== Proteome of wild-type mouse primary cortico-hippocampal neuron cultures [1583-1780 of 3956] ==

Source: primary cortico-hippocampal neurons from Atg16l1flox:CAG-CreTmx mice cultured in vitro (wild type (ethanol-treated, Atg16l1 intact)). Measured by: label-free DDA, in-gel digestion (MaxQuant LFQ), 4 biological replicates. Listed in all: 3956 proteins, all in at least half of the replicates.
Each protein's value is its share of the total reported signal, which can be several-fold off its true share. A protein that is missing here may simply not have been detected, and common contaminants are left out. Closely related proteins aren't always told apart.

{"gene_name": "Igfbp2", "name": "Insulin-like growth factor-binding protein 2", "abundance (ppm)": 77}
{"gene_name": "Eif3m", "name": "Eukaryotic translation initiation factor 3 subunit M", "abundance (ppm)": 77}
{"gene_name": "Arpc5l", "name": "Actin-related protein 2/3 complex subunit 5-like protein", "abundance (ppm)": 77}
{"gene_name": "Cenpv", "name": "Centromere protein V", "abundance (ppm)": 77}
{"gene_name": "Lmnb2", "name": "Lamin-B2", "abundance (ppm)": 77}
{"gene_name": "Mbp", "name": "Myelin basic protein", "abundance (ppm)": 77}
{"gene_name": "Src", "name": "Proto-oncogene tyrosine-protein kinase Src", "abundance (ppm)": 77}
{"gene_name": "Hip1", "name": "Huntingtin-interacting protein 1", "abundance (ppm)": 77}
{"gene_name": "Aldh1l2", "name": "Mitochondrial 10-formyltetrahydrofolate dehydrogenase", "abundance (ppm)": 76}
{"gene_name": "Pcyt2", "name": "Ethanolamine-phosphate cytidylyltransferase", "abundance (ppm)": 76}
{"gene_name": "Afg3l2", "name": "Mitochondrial inner membrane m-AAA protease component AFG3L2", "abundance (ppm)": 76}
{"gene_name": "Rhot1", "name": "Mitochondrial Rho GTPase 1", "abundance (ppm)": 76}
{"gene_name": "Atp13a1", "name": "Endoplasmic reticulum transmembrane helix translocase", "abundance (ppm)": 76}
{"gene_name": "Ech1", "name": "Delta(3,5)-Delta(2,4)-dienoyl-CoA isomerase, mitochondrial", "abundance (ppm)": 76}
{"gene_name": "Ddx19a", "name": "ATP-dependent RNA helicase DDX19A", "abundance (ppm)": 76}
{"gene_name": "Acad8", "name": "Isobutyryl-CoA dehydrogenase, mitochondrial", "abundance (ppm)": 76}
{"gene_name": "Ptgr1", "name": "Prostaglandin reductase 1", "abundance (ppm)": 76}
{"gene_name": "Timm10", "name": "Mitochondrial import inner membrane translocase subunit Tim10", "abundance (ppm)": 76}
{"gene_name": "Tollip", "name": "Toll-interacting protein", "abundance (ppm)": 76}
{"gene_name": "Champ1", "name": "Chromosome alignment-maintaining phosphoprotein 1", "abundance (ppm)": 76}
{"gene_name": "Gde1", "name": "Glycerophosphodiester phosphodiesterase 1", "abundance (ppm)": 76}
{"gene_name": "Kif3b", "name": "Kinesin-like protein KIF3B", "abundance (ppm)": 76}
{"gene_name": "Ephb2", "name": "Ephrin type-B receptor 2", "abundance (ppm)": 75}
{"gene_name": "Dctn4", "name": "Dynactin subunit 4", "abundance (ppm)": 75}
{"gene_name": "Eif3g", "name": "Eukaryotic translation initiation factor 3 subunit G", "abundance (ppm)": 75}
{"gene_name": "Psph", "name": "Phosphoserine phosphatase", "abundance (ppm)": 75}
{"gene_name": "Klc2", "name": "Kinesin light chain 2", "abundance (ppm)": 75}
{"gene_name": "Sort1", "name": "Sortilin", "abundance (ppm)": 75}
{"gene_name": "Rcc2", "name": "Protein RCC2", "abundance (ppm)": 75}
{"gene_name": "Mtco1", "name": "Cytochrome c oxidase subunit 1", "abundance (ppm)": 75}
{"gene_name": "Eri3", "name": "ERI1 exoribonuclease 3", "abundance (ppm)": 75}
{"gene_name": "Sdf2", "name": "Stromal cell-derived factor 2", "abundance (ppm)": 75}
{"gene_name": "Tns3", "name": "Tensin-3", "abundance (ppm)": 75}
{"gene_name": "Kifbp", "name": "KIF-binding protein", "abundance (ppm)": 74}
{"gene_name": "Gnb5", "name": "Guanine nucleotide-binding protein subunit beta-5", "abundance (ppm)": 74}
{"gene_name": "Clip1", "name": "CAP-Gly domain-containing linker protein 1", "abundance (ppm)": 74}
{"gene_name": "Ift22", "name": "Intraflagellar transport protein 22 homolog", "abundance (ppm)": 74}
{"gene_name": "Atad3a", "name": "ATPase family AAA domain-containing protein 3A", "abundance (ppm)": 74}
{"gene_name": "Gng3", "name": "Guanine nucleotide-binding protein G(I)/G(S)/G(O) subunit gamma-3", "abundance (ppm)": 74}
{"gene_name": "Sf3a1", "name": "Splicing factor 3A subunit 1", "abundance (ppm)": 74}
{"gene_name": "Ap3m1", "name": "AP-3 complex subunit mu-1", "abundance (ppm)": 74}
{"gene_name": "Nrgn", "name": "Neurogranin", "abundance (ppm)": 74}
{"gene_name": "Nploc4", "name": "Nuclear protein localization protein 4 homolog", "abundance (ppm)": 74}
{"gene_name": "Hmox2", "name": "Heme oxygenase 2", "abundance (ppm)": 73}
{"gene_name": "Mesd", "name": "LRP chaperone MESD", "abundance (ppm)": 73}
{"gene_name": "Armc10", "name": "Armadillo repeat-containing protein 10", "abundance (ppm)": 73}
{"gene_name": "Ndufa7", "name": "NADH dehydrogenase [ubiquinone] 1 alpha subcomplex subunit 7", "abundance (ppm)": 73}
{"gene_name": "Gk", "name": "Glycerol kinase", "abundance (ppm)": 73}
{"gene_name": "Osbpl8", "name": "Oxysterol-binding protein-related protein 8", "abundance (ppm)": 73}
{"gene_name": "Lnpep", "name": "Leucyl-cystinyl aminopeptidase", "abundance (ppm)": 73}
{"gene_name": "Sec13", "name": "Protein SEC13 homolog", "abundance (ppm)": 73}
{"gene_name": "Akr1e2", "name": "1,5-anhydro-D-fructose reductase", "abundance (ppm)": 73}
{"gene_name": "Metap1", "name": "Methionine aminopeptidase 1", "abundance (ppm)": 73}
{"gene_name": "Ptprs", "name": "Receptor-type tyrosine-protein phosphatase S", "abundance (ppm)": 73}
{"gene_name": "Vta1", "name": "Vacuolar protein sorting-associated protein VTA1 homolog", "abundance (ppm)": 73}
{"gene_name": "Mapk8ip3", "name": "C-Jun-amino-terminal kinase-interacting protein 3", "abundance (ppm)": 73}
{"gene_name": "Rnf14", "name": "E3 ubiquitin-protein ligase RNF14", "abundance (ppm)": 73}
{"gene_name": "Mgst1", "name": "Microsomal glutathione S-transferase 1", "abundance (ppm)": 73}
{"gene_name": "Tmx2", "name": "Thioredoxin-related transmembrane protein 2", "abundance (ppm)": 73}
{"gene_name": "Ctnnal1", "name": "Alpha-catulin", "abundance (ppm)": 73}
{"gene_name": "Hsdl2", "name": "Hydroxysteroid dehydrogenase-like protein 2", "abundance (ppm)": 73}
{"gene_name": "Pitpnc1", "name": "Cytoplasmic phosphatidylinositol transfer protein 1", "abundance (ppm)": 72}
{"gene_name": "Nadk2", "name": "NAD kinase 2, mitochondrial", "abundance (ppm)": 72}
{"gene_name": "Nup93", "name": "Nuclear pore complex protein Nup93", "abundance (ppm)": 72}
{"gene_name": "Exoc5", "name": "Exocyst complex component 5", "abundance (ppm)": 72}
{"gene_name": "Plxnb1", "name": "Plexin-B1", "abundance (ppm)": 72}
{"gene_name": "Gsk3a", "name": "Glycogen synthase kinase-3 alpha", "abundance (ppm)": 72}
{"gene_name": "Elmo2", "name": "Engulfment and cell motility protein 2", "abundance (ppm)": 72}
{"gene_name": "Anxa4", "name": "Annexin A4", "abundance (ppm)": 72}
{"gene_name": "Snrpb/Snrpn", "name": "Small nuclear ribonucleoprotein-associated protein B", "abundance (ppm)": 72}
{"gene_name": "Nudt11/Nudt10", "name": "Diphosphoinositol polyphosphate phosphohydrolase 3-beta", "abundance (ppm)": 72}
{"gene_name": "Cyfip1", "name": "Cytoplasmic FMR1-interacting protein 1", "abundance (ppm)": 72}
{"gene_name": "Rab1b", "name": "Ras-related protein Rab-1B", "abundance (ppm)": 72}
{"gene_name": "Brox", "name": "BRO1 domain-containing protein BROX", "abundance (ppm)": 72}
{"gene_name": "Mtch1", "name": "Mitochondrial carrier homolog 1", "abundance (ppm)": 72}
{"gene_name": "Fkbp8", "name": "Peptidyl-prolyl cis-trans isomerase FKBP8", "abundance (ppm)": 72}
{"gene_name": "Pip5k1c", "name": "Phosphatidylinositol 4-phosphate 5-kinase type-1 gamma", "abundance (ppm)": 72}
{"gene_name": "Ppm1g", "name": "Protein phosphatase 1G", "abundance (ppm)": 72}
{"gene_name": "Chd4", "name": "Chromodomain-helicase-DNA-binding protein 4", "abundance (ppm)": 72}
{"gene_name": "Ppm1f", "name": "Protein phosphatase 1F", "abundance (ppm)": 72}
{"gene_name": "Pfdn5", "name": "Prefoldin subunit 5", "abundance (ppm)": 72}
{"gene_name": "Aldh9a1", "name": "4-trimethylaminobutyraldehyde dehydrogenase", "abundance (ppm)": 71}
{"gene_name": "Aimp2", "name": "Aminoacyl tRNA synthase complex-interacting multifunctional protein 2", "abundance (ppm)": 71}
{"gene_name": "Sar1a", "name": "Small COPII coat GTPase SAR1A", "abundance (ppm)": 71}
{"gene_name": "Pvalb", "name": "Parvalbumin alpha", "abundance (ppm)": 71}
{"gene_name": "Ufd1", "name": "Ubiquitin recognition factor in ER-associated degradation protein 1", "abundance (ppm)": 71}
{"gene_name": "Gyg1", "name": "Glycogenin-1", "abundance (ppm)": 71}
{"gene_name": "Psmg1", "name": "Proteasome assembly chaperone 1", "abundance (ppm)": 71}
{"gene_name": "Dcxr", "name": "L-xylulose reductase", "abundance (ppm)": 71}
{"gene_name": "Bub3", "name": "Mitotic checkpoint protein BUB3", "abundance (ppm)": 71}
{"gene_name": "Uap1l1", "name": "UDP-N-acetylhexosamine pyrophosphorylase-like protein 1", "abundance (ppm)": 71}
{"gene_name": "Bzw2", "name": "eIF5-mimic protein 1", "abundance (ppm)": 71}
{"gene_name": "Cmas", "name": "N-acylneuraminate cytidylyltransferase", "abundance (ppm)": 70}
{"gene_name": "Lamtor5", "name": "Ragulator complex protein LAMTOR5", "abundance (ppm)": 70}
{"gene_name": "Gfm1", "name": "Elongation factor G, mitochondrial", "abundance (ppm)": 70}
{"gene_name": "Gnaz", "name": "Guanine nucleotide-binding protein G(z) subunit alpha", "abundance (ppm)": 70}
{"gene_name": "Txndc12", "name": "Thioredoxin domain-containing protein 12", "abundance (ppm)": 70}
{"gene_name": "Emc8", "name": "ER membrane protein complex subunit 8", "abundance (ppm)": 70}
{"gene_name": "Psmb2", "name": "Proteasome subunit beta type-2", "abundance (ppm)": 70}
{"gene_name": "Sirt2", "name": "NAD-dependent protein deacetylase sirtuin-2", "abundance (ppm)": 70}
{"gene_name": "Ppp1ca", "name": "Serine/threonine-protein phosphatase PP1-alpha catalytic subunit", "abundance (ppm)": 70}
{"gene_name": "Epha4", "name": "Ephrin type-A receptor 4", "abundance (ppm)": 70}
{"gene_name": "Dctn3", "name": "Dynactin subunit 3", "abundance (ppm)": 70}
{"gene_name": "Celf1", "name": "CUGBP Elav-like family member 1", "abundance (ppm)": 70}
{"gene_name": "Ethe1", "name": "Persulfide dioxygenase ETHE1, mitochondrial", "abundance (ppm)": 69}
{"gene_name": "Rab5a", "name": "Ras-related protein Rab-5A", "abundance (ppm)": 69}
{"gene_name": "Scn2a/Scn3a", "name": "Sodium channel protein type 2 subunit alpha", "abundance (ppm)": 69}
{"gene_name": "Tsfm", "name": "Elongation factor Ts, mitochondrial", "abundance (ppm)": 69}
{"gene_name": "Rpl38", "name": "Large ribosomal subunit protein eL38", "abundance (ppm)": 69}
{"gene_name": "Srr", "name": "Serine racemase", "abundance (ppm)": 69}
{"gene_name": "Mtarc2", "name": "Mitochondrial amidoxime reducing component 2", "abundance (ppm)": 69}
{"gene_name": "Pdxp", "name": "Chronophin", "abundance (ppm)": 69}
{"gene_name": "Cadm4", "name": "Cell adhesion molecule 4", "abundance (ppm)": 69}
{"gene_name": "Fsd1", "name": "Fibronectin type III and SPRY domain-containing protein 1", "abundance (ppm)": 69}
{"gene_name": "Hexa", "name": "Beta-hexosaminidase subunit alpha", "abundance (ppm)": 68}
{"gene_name": "Carhsp1", "name": "Calcium-regulated heat stable protein 1", "abundance (ppm)": 68}
{"gene_name": "Arsa", "name": "Arylsulfatase A", "abundance (ppm)": 68}
{"gene_name": "Ndufb3", "name": "NADH dehydrogenase [ubiquinone] 1 beta subcomplex subunit 3", "abundance (ppm)": 68}
{"gene_name": "Mat2b", "name": "Methionine adenosyltransferase 2 subunit beta", "abundance (ppm)": 68}
{"gene_name": "Nudt3", "name": "Diphosphoinositol polyphosphate phosphohydrolase 1", "abundance (ppm)": 68}
{"gene_name": "Copz1", "name": "Coatomer subunit zeta-1", "abundance (ppm)": 68}
{"gene_name": "Mtnd4", "name": "NADH-ubiquinone oxidoreductase chain 4", "abundance (ppm)": 68}
{"gene_name": "Magohb/Magoh", "name": "Protein mago nashi homolog 2", "abundance (ppm)": 68}
{"gene_name": "Nucks1", "name": "Nuclear ubiquitous casein and cyclin-dependent kinase substrate 1", "abundance (ppm)": 68}
{"gene_name": "Bax", "name": "Apoptosis regulator BAX", "abundance (ppm)": 67}
{"gene_name": "Tspan6", "name": "Tetraspanin-6", "abundance (ppm)": 67}
{"gene_name": "Phyhip", "name": "Phytanoyl-CoA hydroxylase-interacting protein", "abundance (ppm)": 67}
{"gene_name": "Gusb", "name": "Beta-glucuronidase", "abundance (ppm)": 67}
{"gene_name": "Pgm3", "name": "Phosphoacetylglucosamine mutase", "abundance (ppm)": 67}
{"gene_name": "Rac3", "name": "Ras-related C3 botulinum toxin substrate 3", "abundance (ppm)": 67}
{"gene_name": "Ndufa12", "name": "NADH dehydrogenase [ubiquinone] 1 alpha subcomplex subunit 12", "abundance (ppm)": 67}
{"gene_name": "Spag9", "name": "C-Jun-amino-terminal kinase-interacting protein 4", "abundance (ppm)": 67}
{"gene_name": "Vps45", "name": "Vacuolar protein sorting-associated protein 45", "abundance (ppm)": 67}
{"gene_name": "Map1lc3a", "name": "Microtubule-associated protein 1 light chain 3 alpha", "abundance (ppm)": 66}
{"gene_name": "Acp1", "name": "Low molecular weight phosphotyrosine protein phosphatase", "abundance (ppm)": 66}
{"gene_name": "Pcyox1l", "name": "Prenylcysteine oxidase 1-like", "abundance (ppm)": 66}
{"gene_name": "Gpc6", "name": "Glypican-6", "abundance (ppm)": 66}
{"gene_name": "Fam98b", "name": "Protein FAM98B", "abundance (ppm)": 66}
{"gene_name": "Sec23ip", "name": "SEC23-interacting protein", "abundance (ppm)": 66}
{"gene_name": "Pdxdc1", "name": "Pyridoxal-dependent decarboxylase domain-containing protein 1", "abundance (ppm)": 66}
{"gene_name": "Tmx3", "name": "Protein disulfide-isomerase TMX3", "abundance (ppm)": 66}
{"gene_name": "Lamtor1", "name": "Ragulator complex protein LAMTOR1", "abundance (ppm)": 66}
{"gene_name": "P4ha1", "name": "Prolyl 4-hydroxylase subunit alpha-1", "abundance (ppm)": 66}
{"gene_name": "Arf2", "name": "ADP-ribosylation factor 2", "abundance (ppm)": 66}
{"gene_name": "Myg1", "name": "MYG1 exonuclease", "abundance (ppm)": 66}
{"gene_name": "Kgd4", "name": "Alpha-ketoglutarate dehydrogenase component 4", "abundance (ppm)": 66}
{"gene_name": "Prxl2a", "name": "Peroxiredoxin-like 2A", "abundance (ppm)": 65}
{"gene_name": "Apoo", "name": "MICOS complex subunit Mic26", "abundance (ppm)": 65}
{"gene_name": "Bsn", "name": "Protein bassoon", "abundance (ppm)": 65}
{"gene_name": "Pfdn1", "name": "Prefoldin subunit 1", "abundance (ppm)": 65}
{"gene_name": "S100a10", "name": "Protein S100-A10", "abundance (ppm)": 65}
{"gene_name": "Cavin1", "name": "Caveolae-associated protein 1", "abundance (ppm)": 65}
{"gene_name": "Pbxip1", "name": "Pre-B-cell leukemia transcription factor-interacting protein 1", "abundance (ppm)": 65}
{"gene_name": "Rheb", "name": "GTP-binding protein Rheb", "abundance (ppm)": 65}
{"gene_name": "Actr3b", "name": "Actin-related protein 3B", "abundance (ppm)": 65}
{"gene_name": "Fbl", "name": "rRNA 2'-O-methyltransferase fibrillarin", "abundance (ppm)": 65}
{"gene_name": "Slc1a4", "name": "Neutral amino acid transporter A", "abundance (ppm)": 65}
{"gene_name": "Pmpcb", "name": "Mitochondrial-processing peptidase subunit beta", "abundance (ppm)": 65}
{"gene_name": "Utrn", "name": "Utrophin", "abundance (ppm)": 65}
{"gene_name": "Sec24b", "name": "SEC24 homolog B, COPII coat complex component", "abundance (ppm)": 65}
{"gene_name": "Nit2", "name": "Omega-amidase NIT2", "abundance (ppm)": 65}
{"gene_name": "Nae1", "name": "NEDD8-activating enzyme E1 regulatory subunit", "abundance (ppm)": 65}
{"gene_name": "Akap5", "name": "A-kinase anchor protein 5", "abundance (ppm)": 65}
{"gene_name": "Fkbp2", "name": "Peptidyl-prolyl cis-trans isomerase FKBP2", "abundance (ppm)": 64}
{"gene_name": "Stat1", "name": "Signal transducer and activator of transcription 1", "abundance (ppm)": 64}
{"gene_name": "Aldh1b1", "name": "Aldehyde dehydrogenase X, mitochondrial", "abundance (ppm)": 64}
{"gene_name": "Aldh3a2", "name": "Aldehyde dehydrogenase family 3 member A2", "abundance (ppm)": 64}
{"gene_name": "Uqcrq", "name": "Cytochrome b-c1 complex subunit 8", "abundance (ppm)": 64}
{"gene_name": "Hnrnpul1", "name": "Heterogeneous nuclear ribonucleoprotein U-like protein 1", "abundance (ppm)": 64}
{"gene_name": "Serpine2", "name": "Glia-derived nexin", "abundance (ppm)": 64}
{"gene_name": "Ncln", "name": "BOS complex subunit NCLN", "abundance (ppm)": 64}
{"gene_name": "Api5", "name": "Apoptosis inhibitor 5", "abundance (ppm)": 64}
{"gene_name": "Akr7a2", "name": "Aflatoxin B1 aldehyde reductase member 2", "abundance (ppm)": 63}
{"gene_name": "Mpp1", "name": "55 kDa erythrocyte membrane protein", "abundance (ppm)": 63}
{"gene_name": "Timm44", "name": "Mitochondrial import inner membrane translocase subunit TIM44", "abundance (ppm)": 63}
{"gene_name": "Bcl2l13", "name": "Bcl-2-like protein 13", "abundance (ppm)": 63}
{"gene_name": "Cpne1", "name": "Copine-1", "abundance (ppm)": 63}
{"gene_name": "Dnajc13", "name": "DnaJ heat shock protein family (Hsp40) member C13", "abundance (ppm)": 63}
{"gene_name": "Lgmn", "name": "Legumain", "abundance (ppm)": 63}
{"gene_name": "Itm2c", "name": "Integral membrane protein 2C", "abundance (ppm)": 63}
{"gene_name": "Vps28", "name": "Vacuolar protein sorting-associated protein 28 homolog", "abundance (ppm)": 63}
{"gene_name": "Hip1r", "name": "Huntingtin-interacting protein 1-related protein", "abundance (ppm)": 63}
{"gene_name": "Sdc4", "name": "Syndecan-4", "abundance (ppm)": 63}
{"gene_name": "Gnai3", "name": "Guanine nucleotide-binding protein G(i) subunit alpha-3", "abundance (ppm)": 63}
{"gene_name": "Syap1", "name": "Synapse-associated protein 1", "abundance (ppm)": 63}
{"gene_name": "Gtf2i", "name": "General transcription factor II-I", "abundance (ppm)": 63}
{"gene_name": "Emd", "name": "Emerin", "abundance (ppm)": 63}
{"gene_name": "Ilk", "name": "Scaffold protein ILK", "abundance (ppm)": 63}
{"gene_name": "Anxa11", "name": "Annexin A11", "abundance (ppm)": 63}
{"gene_name": "Slc25a18", "name": "Mitochondrial glutamate carrier 2", "abundance (ppm)": 62}
{"gene_name": "Rbfox1/Rbfox2", "name": "RNA binding protein fox-1 homolog 1", "abundance (ppm)": 62}
{"gene_name": "Znf207", "name": "BUB3-interacting and GLEBS motif-containing protein ZNF207", "abundance (ppm)": 62}
{"gene_name": "Magi1", "name": "Membrane-associated guanylate kinase, WW and PDZ domain-containing protein 1", "abundance (ppm)": 62}
{"gene_name": "Rragc", "name": "Ras-related GTP-binding protein C", "abundance (ppm)": 62}
{"gene_name": "Tbc1d24", "name": "TBC1 domain family member 24", "abundance (ppm)": 62}
{"gene_name": "Crkl", "name": "Crk-like protein", "abundance (ppm)": 62}
{"gene_name": "Ndufb11", "name": "NADH dehydrogenase [ubiquinone] 1 beta subcomplex subunit 11, mitochondrial", "abundance (ppm)": 62}
{"gene_name": "Arhgap5", "name": "Rho GTPase-activating protein 5", "abundance (ppm)": 62}